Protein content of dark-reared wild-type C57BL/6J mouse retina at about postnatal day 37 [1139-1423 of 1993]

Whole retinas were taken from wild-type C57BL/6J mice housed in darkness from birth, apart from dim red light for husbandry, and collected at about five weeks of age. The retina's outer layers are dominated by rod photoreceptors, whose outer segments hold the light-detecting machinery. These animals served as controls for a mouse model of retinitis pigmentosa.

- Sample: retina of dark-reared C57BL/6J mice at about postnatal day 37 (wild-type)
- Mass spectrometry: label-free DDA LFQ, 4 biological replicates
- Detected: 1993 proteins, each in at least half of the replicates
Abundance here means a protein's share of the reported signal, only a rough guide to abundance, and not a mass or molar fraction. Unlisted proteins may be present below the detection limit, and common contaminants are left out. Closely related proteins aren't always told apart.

rank	symbol	protein	amount (ppm)
1139	Macf1	Microtubule-actin cross-linking factor 1, isoforms 1/2/3/4	89
1140	Ugp2	UTP--glucose-1-phosphate uridylyltransferase	88
1141	Timm44	Mitochondrial import inner membrane translocase subunit TIM44	88
1142	Pdhx	Pyruvate dehydrogenase protein X component, mitochondrial	88
1143	Gorasp2	Golgi reassembly-stacking protein 2	88
1144	Get3	ATPase GET3	88
1145	Cdkn1b	Cyclin-dependent kinase inhibitor 1B	88
1146	Xpo1	Exportin-1	88
1147	Ensa	Alpha-endosulfine	88
1148	Ube2i	SUMO-conjugating enzyme UBC9	88
1149	Mecr	Enoyl-[acyl-carrier-protein] reductase, mitochondrial	88
1150	Spag9	C-Jun-amino-terminal kinase-interacting protein 4	88
1151	Psmc4	26S proteasome regulatory subunit 6B	87
1152	Cadm3	Cell adhesion molecule 3	87
1153	Eif3a	Eukaryotic translation initiation factor 3 subunit A	87
1154	Rps26	Small ribosomal subunit protein eS26	87
1155	Camkv	CaM kinase-like vesicle-associated protein	87
1156	Tsg101	Tumor susceptibility gene 101 protein	87
1157	Iars2	Isoleucine--tRNA ligase, mitochondrial	87
1158	Dbn1	Drebrin	87
1159	Psmd13	26S proteasome non-ATPase regulatory subunit 13	86
1160	Emc8	ER membrane protein complex subunit 8	86
1161	Tollip	Toll-interacting protein	86
1162	Glg1	Golgi apparatus protein 1	86
1163	Fth1	Ferritin heavy chain	86
1164	Chchd6	MICOS complex subunit Mic25	86
1165	Apeh	Acylamino-acid-releasing enzyme	86
1166	Actl6a	Actin-like protein 6A	85
1167	Dbnl	Drebrin-like protein	85
1168	Snw1	SNW domain-containing protein 1	85
1169	Tpd52	Tumor protein D52	85
1170	Hsdl1	Inactive hydroxysteroid dehydrogenase-like protein 1	85
1171	Acsl1	Long-chain-fatty-acid--CoA ligase 1	85
1172	Uqcrq	Cytochrome b-c1 complex subunit 8	85
1173	Eif3j1/Eif3j2	Eukaryotic translation initiation factor 3 subunit J-A	85
1174	Aqp4	Aquaporin-4	85
1175	Hnrnpll	Heterogeneous nuclear ribonucleoprotein L-like	84
1176	Aldh3a2	Aldehyde dehydrogenase family 3 member A2	84
1177	Lsm2	U6 snRNA-associated Sm-like protein LSm2	84
1178	Eif3i	Eukaryotic translation initiation factor 3 subunit I	84
1179	Snd1	Staphylococcal nuclease domain-containing protein 1	83
1180	Afg3l2	Mitochondrial inner membrane m-AAA protease component AFG3L2	83
1181	Psmd1	26S proteasome non-ATPase regulatory subunit 1	83
1182	Pdcd5	Programmed cell death protein 5	83
1183	Dnajb11	DnaJ homolog subfamily B member 11	83
1184	Smu1	WD40 repeat-containing protein SMU1	83
1185	Lrp1	Prolow-density lipoprotein receptor-related protein 1	83
1186	Prmt5	Protein arginine N-methyltransferase 5	82
1187	Sh3bgrl3	SH3 domain-binding glutamic acid-rich-like protein 3	82
1188	Aimp1	Aminoacyl tRNA synthase complex-interacting multifunctional protein 1	82
1189	Edf1	Endothelial differentiation-related factor 1	82
1190	Rps17	Small ribosomal subunit protein eS17	82
1191	Upf1	Regulator of nonsense transcripts 1	82
1192	Tm9sf2	Transmembrane 9 superfamily member 2	82
1193	Hars1	Histidine--tRNA ligase, cytoplasmic	82
1194	Septin3	Neuronal-specific septin-3	82
1195	Timm13	Mitochondrial import inner membrane translocase subunit Tim13	82
1196	Znf385a	Zinc finger protein 385A	81
1197	Numa1	Nuclear mitotic apparatus protein 1	81
1198	Pdcd6ip	Programmed cell death 6-interacting protein	81
1199	Tcerg1	Transcription elongation regulator 1	81
1200	Mta2	Metastasis-associated protein MTA2	81
1201	Ppp1ca	Serine/threonine-protein phosphatase PP1-alpha catalytic subunit	81
1202	Septin2	Septin-2	81
1203	Ap3d1	AP-3 complex subunit delta-1	80
1204	Ppp1cb	Serine/threonine-protein phosphatase PP1-beta catalytic subunit	80
1205	Cds1	Phosphatidate cytidylyltransferase 1	80
1206	Copb2	Coatomer subunit beta'	80
1207	Anxa7	Annexin A7	80
1208	Mapre1	Microtubule-associated protein RP/EB family member 1	80
1209	Ptprz1	Receptor-type tyrosine-protein phosphatase zeta	79
1210	Rab21	Ras-related protein Rab-21	79
1211	Pnn	Pinin	79
1212	Rpl36	Large ribosomal subunit protein eL36	79
1213	Cdk5	Cyclin-dependent kinase 5	79
1214	Pdap1	28 kDa heat- and acid-stable phosphoprotein	79
1215	Chp1	Calcineurin B homologous protein 1	79
1216	Sntb1	Beta-1-syntrophin	79
1217	Txndc12	Thioredoxin domain-containing protein 12	78
1218	Rpl13	Large ribosomal subunit protein eL13	78
1219	Wdr7	WD repeat-containing protein 7	78
1220	Gstm5	Glutathione S-transferase Mu 5	78
1221	Dnm1l	Dynamin-1-like protein	78
1222	Gpkow	G-patch domain and KOW motifs-containing protein	78
1223	Hdhd2	Haloacid dehalogenase-like hydrolase domain-containing protein 2	78
1224	Nefm	Neurofilament medium polypeptide	78
1225	Atad1	Outer mitochondrial transmembrane helix translocase	78
1226	Rps13	Small ribosomal subunit protein uS15	78
1227	Ahnak2		77
1228	Kif2a	Kinesin-like protein KIF2A	77
1229	Pex5l	PEX5-related protein	77
1230	Stx12	Syntaxin-12	77
1231	Capza1	F-actin-capping protein subunit alpha-1	76
1232	Slc2a3	Solute carrier family 2, facilitated glucose transporter member 3	76
1233	Eif3d	Eukaryotic translation initiation factor 3 subunit D	76
1234	Gde1	Glycerophosphodiester phosphodiesterase 1	76
1235	Rheb	GTP-binding protein Rheb	76
1236	Cutc	Copper homeostasis protein cutC homolog	76
1237	Negr1	Neuronal growth regulator 1	76
1238	Klc1	Kinesin light chain 1	76
1239	Rbbp9	Serine hydrolase RBBP9	76
1240	Stam	Signal transducing adapter molecule 1	76
1241	Rars1	Arginine--tRNA ligase, cytoplasmic	76
1242	Iqsec3	IQ motif and SEC7 domain-containing protein 3	76
1243	Gprin1	G protein-regulated inducer of neurite outgrowth 1	76
1244	Aip	AH receptor-interacting protein	76
1245	Usp14	Ubiquitin carboxyl-terminal hydrolase 14	75
1246	Vat1	Synaptic vesicle membrane protein VAT-1 homolog	75
1247	Metap2	Methionine aminopeptidase 2	75
1248	Ndufa5	NADH dehydrogenase [ubiquinone] 1 alpha subcomplex subunit 5	75
1249	Rad21	Double-strand-break repair protein rad21 homolog	75
1250	Blvra	Biliverdin reductase A	75
1251	Atp6ap1	V-type proton ATPase subunit S1	75
1252	Adprs	ADP-ribosylhydrolase ARH3	75
1253	Smarca5	SWI/SNF-related matrix-associated actin-dependent regulator of chromatin subfamily A member 5	75
1254	Kpna3	Importin subunit alpha-4	75
1255	Gm45808	Predicted gene 45808	75
1256	Acsl3	Fatty acid CoA ligase Acsl3	75
1257	Coa3	Cytochrome c oxidase assembly factor 3 homolog, mitochondrial	75
1258	Ppp2r5e	Serine/threonine-protein phosphatase 2A 56 kDa regulatory subunit epsilon isoform	75
1259	Rpn2	Dolichyl-diphosphooligosaccharide--protein glycosyltransferase subunit 2	75
1260	Smarcc2	SWI/SNF complex subunit SMARCC2	75
1261	Spag7	Sperm-associated antigen 7	74
1262	Ptpn11	Tyrosine-protein phosphatase non-receptor type 11	74
1263	Stoml2	Stomatin-like protein 2, mitochondrial	74
1264	Snx1	Sorting nexin-1	74
1265	Arpc4	Actin-related protein 2/3 complex subunit 4	74
1266	Gng12	Guanine nucleotide-binding protein G(I)/G(S)/G(O) subunit gamma-12	74
1267	Thyn1	Thymocyte nuclear protein 1	73
1268	Slc4a10	Sodium-driven chloride bicarbonate exchanger	73
1269	Cops8	COP9 signalosome complex subunit 8	73
1270	Atic	Bifunctional purine biosynthesis protein ATIC	73
1271	Ppp2r5d	Serine/threonine-protein phosphatase 2A 56 kDa regulatory subunit	73
1272	Pcmtd2	Protein-L-isoaspartate O-methyltransferase domain-containing protein 2	73
1273	Snrnp40	U5 small nuclear ribonucleoprotein 40 kDa protein	72
1274	Adrm1	Proteasomal ubiquitin receptor ADRM1	72
1275	Sec23a	Protein transport protein Sec23A	72
1276	Hdgfl2	Hepatoma-derived growth factor-related protein 2	72
1277	Ap3m2	AP-3 complex subunit mu-2	72
1278	Akr1e2	1,5-anhydro-D-fructose reductase	72
1279	Srp68	Signal recognition particle subunit SRP68	72
1280	Tpr	Nucleoprotein TPR	72
1281	Vps29	Vacuolar protein sorting-associated protein 29	72
1282	Nt5e	5'-nucleotidase	72
1283	Rab5b	Ras-related protein Rab-5B	71
1284	Hsd17b10	3-hydroxyacyl-CoA dehydrogenase type-2	71
1285	Twf1	Twinfilin-1	71
1286	Dusp3	Dual specificity protein phosphatase 3	71
1287	Pon1	Serum paraoxonase/arylesterase 1	71
1288	Ppp3cb	Serine/threonine-protein phosphatase 2B catalytic subunit beta isoform	71
1289	Paics	Bifunctional phosphoribosylaminoimidazole carboxylase/phosphoribosylaminoimidazole succinocarboxamide synthetase	71
1290	Mapre2	Microtubule-associated protein RP/EB family member 2	71
1291	Chd4	Chromodomain-helicase-DNA-binding protein 4	71
1292	Supt5h	Transcription elongation factor SPT5	71
1293	Bbs2	BBSome complex member BBS2	71
1294	Rap1a	Ras-related protein Rap-1A	71
1295	Adprh	ADP-ribosylhydrolase ARH1	71
1296	Gucy2f	Retinal guanylyl cyclase 2	71
1297	Ik	Protein Red	71
1298	Ptgds	Prostaglandin-H2 D-isomerase	71
1299	Clic1	Chloride intracellular channel protein 1	70
1300	Npl	N-acetylneuraminate lyase	70
1301	Cd47	Leukocyte surface antigen CD47	70
1302	Pin1	Peptidyl-prolyl cis-trans isomerase NIMA-interacting 1	70
1303	Dmxl2	DmX-like protein 2	70
1304	Gtpbp1	GTP-binding protein 1	70
1305	Opa3	Optic atrophy 3 protein homolog	70
1306	RtcA	RNA 3'-terminal phosphate cyclase	70
1307	Syn2	Synapsin-2	69
1308	Tmed4	Transmembrane emp24 domain-containing protein 4	69
1309	Timm9	Mitochondrial import inner membrane translocase subunit Tim9	69
1310	Ncdn	Neurochondrin	69
1311	Zranb2	Zinc finger Ran-binding domain-containing protein 2	69
1312	Nolc1	Nucleolar and coiled-body phosphoprotein 1	69
1313	RTRAF	RNA transcription, translation and transport factor protein	69
1314	Diras2	GTP-binding protein Di-Ras2	69
1315	Scrn2	Secernin-2	69
1316	Sec61a1	Protein transport protein Sec61 subunit alpha isoform 1	69
1317	Impact	Protein IMPACT	69
1318	Ppp1r9b	Neurabin-2	69
1319	Ndufb7	NADH dehydrogenase [ubiquinone] 1 beta subcomplex subunit 7	69
1320	Sptbn2	Spectrin beta chain	69
1321	Ddx46	Probable ATP-dependent RNA helicase DDX46	69
1322	Lrpap1	Alpha-2-macroglobulin receptor-associated protein	69
1323	Gsn	Gelsolin	68
1324	Pde6c	Cone cGMP-specific 3',5'-cyclic phosphodiesterase subunit alpha'	68
1325	Cisd2	CDGSH iron-sulfur domain-containing protein 2	68
1326	Tnfaip3	Tumor necrosis factor alpha-induced protein 3	68
1327	Sec31a	Protein transport protein Sec31A	68
1328	Cnpy2	Protein canopy homolog 2	68
1329	Aarsd1	Alanyl-tRNA editing protein Aarsd1	68
1330	Hsph1	Heat shock protein 105 kDa	68
1331	Sord	Sorbitol dehydrogenase	67
1332	Timm8a1	Mitochondrial import inner membrane translocase subunit Tim8 A	67
1333	Ppp2r2a	Serine/threonine-protein phosphatase 2A 55 kDa regulatory subunit B alpha isoform	67
1334	Apool	MICOS complex subunit Mic27	67
1335	Rdh11	Retinol dehydrogenase 11	67
1336	Rpl27a	Large ribosomal subunit protein uL15	67
1337	Appl1	DCC-interacting protein 13-alpha	67
1338	Psap	Prosaposin	67
1339	Ivd	Isovaleryl-CoA dehydrogenase, mitochondrial	66
1340	Bbs7	BBSome complex member BBS7	66
1341	Scp2	Sterol carrier protein 2	66
1342	Hsd17b4	Peroxisomal multifunctional enzyme type 2	65
1343	Hras	GTPase HRas	65
1344	Nup93	Nuclear pore complex protein Nup93	65
1345	Cacna2d2	Voltage-dependent calcium channel subunit alpha-2/delta-2	65
1346	Hdlbp	Vigilin	65
1347	Sec13	Protein SEC13 homolog	65
1348	Eif3b	Eukaryotic translation initiation factor 3 subunit B	65
1349	Trnt1	CCA tRNA nucleotidyltransferase 1, mitochondrial	65
1350	Tomm34	Mitochondrial import receptor subunit TOM34	65
1351	Asl	Argininosuccinate lyase	65
1352	Src	Proto-oncogene tyrosine-protein kinase Src	64
1353	Zfr	Zinc finger RNA-binding protein	64
1354	Wbp11	WW domain-binding protein 11	64
1355	Snu13	NHP2-like protein 1	64
1356	Cdc5l	Cell division cycle 5-like protein	64
1357	Prkar2b	cAMP-dependent protein kinase type II-beta regulatory subunit	64
1358	Copz1	Coatomer subunit zeta-1	64
1359	Ddx39a	ATP-dependent RNA helicase DDX39A	64
1360	Ciapin1	Anamorsin	64
1361	Sdr39u1	Epimerase family protein SDR39U1	64
1362	Acadsb	Short/branched chain specific acyl-CoA dehydrogenase, mitochondrial	64
1363	Sirpa	Tyrosine-protein phosphatase non-receptor type substrate 1	64
1364	Ndufb6	NADH dehydrogenase [ubiquinone] 1 beta subcomplex subunit 6	63
1365	Uchl3	Ubiquitin carboxyl-terminal hydrolase isozyme L3	63
1366	Bcl2l13	Bcl-2-like protein 13	63
1367	Stt3b	Dolichyl-diphosphooligosaccharide--protein glycosyltransferase subunit STT3B	63
1368	Abhd10	Palmitoyl-protein thioesterase ABHD10, mitochondrial	63
1369	Ubxn1	UBX domain-containing protein 1	63
1370	Shmt2	Serine hydroxymethyltransferase, mitochondrial	63
1371	Rcn1	Reticulocalbin-1	63
1372	Rangap1	Ran GTPase-activating protein 1	63
1373	Tpm4	Tropomyosin alpha-4 chain	63
1374	Gna11	Guanine nucleotide-binding protein subunit alpha-11	63
1375	Acaa1a/Acaa1b	3-ketoacyl-CoA thiolase A, peroxisomal	63
1376	Copg1	Coatomer subunit gamma-1	63
1377	Rab6b	Ras-related protein Rab-6B	63
1378	Madd	MAP kinase-activating death domain protein	63
1379	Wdr77	Methylosome protein WDR77	62
1380	Nans	N-acetylneuraminate-9-phosphate synthase	62
1381	Picalm	Phosphatidylinositol-binding clathrin assembly protein	62
1382	Ncbp1	Nuclear cap-binding protein subunit 1	62
1383	Lrpprc	Leucine-rich PPR motif-containing protein, mitochondrial	62
1384	Dnaja1	DnaJ homolog subfamily A member 1	62
1385	Rnpep	Aminopeptidase B	62
1386	Rabggtb	Geranylgeranyl transferase type-2 subunit beta	62
1387	Ncam2	Neural cell adhesion molecule 2	62
1388	Tbcc	Tubulin-specific chaperone C	62
1389	Supt16h	FACT complex subunit SPT16	61
1390	Rgs6	Regulator of G-protein signaling 6	61
1391	Timm50	Mitochondrial import inner membrane translocase subunit TIM50	61
1392	Cbx5	Chromobox protein homolog 5	61
1393	Slc30a9	Proton-coupled zinc antiporter SLC30A9, mitochondrial	61
1394	Decr1	2,4-dienoyl-CoA reductase [(3E)-enoyl-CoA-producing], mitochondrial	61
1395	Glyr1	Cytokine-like nuclear factor N-PAC	61
1396	Tpm1	Tropomyosin alpha-1 chain	61
1397	Manf	Mesencephalic astrocyte-derived neurotrophic factor	61
1398	Ergic1	Endoplasmic reticulum-Golgi intermediate compartment protein 1	61
1399	Lima1	LIM domain and actin-binding protein 1	61
1400	Epn1	Epsin-1	60
1401	Rida	2-iminobutanoate/2-iminopropanoate deaminase	60
1402	FAM120A	Constitutive coactivator of PPAR-gamma-like protein 1	60
1403	Fxr2	RNA-binding protein FXR2	60
1404	Smarca4	SWI/SNF-related matrix-associated actin-dependent regulator of chromatin subfamily A member 4	60
1405	Sgip1	SH3-containing GRB2-like protein 3-interacting protein 1	60
1406	Mfge8	Lactadherin	60
1407	Rpl38	Large ribosomal subunit protein eL38	59
1408	Dnajb6	DnaJ homolog subfamily B member 6	59
1409	Fto	Alpha-ketoglutarate-dependent dioxygenase FTO	59
1410	Erp29	Endoplasmic reticulum resident protein 29	59
1411	Tpd52l2	Tumor protein D54	59
1412	Cpt2	Carnitine O-palmitoyltransferase 2, mitochondrial	59
1413	Hgs	Hepatocyte growth factor-regulated tyrosine kinase substrate	59
1414	Vsx2	Visual system homeobox 2	59
1415	Nceh1	Neutral cholesterol ester hydrolase 1	59
1416	Camk2g	Calcium/calmodulin-dependent protein kinase type II subunit gamma	59
1417	Scrn3	Secernin-3	59
1418	Creb1/Crem	Cyclic AMP-responsive element-binding protein 1	59
1419	Nudt4/Nudt11/Nudt10	Diphosphoinositol polyphosphate phosphohydrolase 2	59
1420	Pc	Pyruvate carboxylase, mitochondrial	59
1421	Trim2	Tripartite motif-containing protein 2	59
1422	Eif3l	Eukaryotic translation initiation factor 3 subunit L	59
1423	Caskin1	Caskin-1	58